# LOC283398 – Succinate-CoA ligase subunit beta in Bos taurus [A5D9G3]

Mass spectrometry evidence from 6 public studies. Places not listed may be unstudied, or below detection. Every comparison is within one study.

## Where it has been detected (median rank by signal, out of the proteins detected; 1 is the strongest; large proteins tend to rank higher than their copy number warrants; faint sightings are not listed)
kidney [#62 of 5200 (1 study)]
endometrial epithelial cells [#300 of 1700 (1 study)]
rumen epithelium [#420 of 3000 (1 study)]
sperm [#690 of 1700 (1 study)]
cumulus cells [#830 of 2100 (1 study)]

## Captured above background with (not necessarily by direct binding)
anti-PA200 pull-down vs OX8 control antibody pull-down [immunoprecipitates from bovine testis]: 9.9× (n=4)
MCP21 (anti-alpha2) pull-down vs OX8 control antibody pull-down [immunoprecipitates from bovine testis]: 48× (n=4)
anti-alpha4s pull-down vs OX8 control antibody pull-down [immunoprecipitates from bovine testis]: 15× (n=4)